**dolichyl-diphosphooligosaccharide--protein glycosyltransferase subunit 1 precursor (NP_001383412.1), Gallus gallus**

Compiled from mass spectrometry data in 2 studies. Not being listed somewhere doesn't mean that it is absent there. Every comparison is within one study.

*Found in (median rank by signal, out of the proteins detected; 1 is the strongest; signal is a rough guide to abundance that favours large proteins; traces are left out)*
  DF-1 cells [no. 150 of 2800 (1 study)]
  DF-1 cells (Gallus gallus with Infectious bursal disease virus) [no. 160 of 2900 (1 study)]
  upper beak epithelium [no. 540 of 1500 (1 study)]
  egg tooth [no. 640 of 1400 (1 study)]